PF3D7_0924000, Patatin-like phospholipase, putative in Plasmodium falciparum

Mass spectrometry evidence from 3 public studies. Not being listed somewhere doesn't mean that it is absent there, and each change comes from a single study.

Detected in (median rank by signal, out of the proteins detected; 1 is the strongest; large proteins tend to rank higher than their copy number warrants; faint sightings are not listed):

- gametocytes	no. 760 of 4300 (1 study)
- cultured cells	no. 2000 of 4100 (1 study)

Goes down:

- Plasmodium falciparum gametocytes in cultured human red blood cells; GD1 knockout vs wild type, day 3: 1.8× (n=5)
- Plasmodium falciparum gametocytes in cultured human red blood cells; GD1 knockout vs wild type, day 5: 2.2× (n=5)

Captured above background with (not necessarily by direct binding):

- streptavidin pull-downs from Plasmodium falciparum 3D7 blood-stage parasites expressing 2xFKBP-PfVAP and FRB-miniTurbo; rapalog-induced miniTurbo recruitment to PfVAP vs no rapalog: 4.8× (n=3)
- streptavidin pull-downs from Plasmodium falciparum PfPhIL1-BirA-GFP blood-stage parasites vs streptavidin pull-downs from Plasmodium falciparum 3D7 blood-stage parasites; PhIL1-BirA-GFP with biotin vs wild-type 3D7 with biotin: 2.4× (n=2)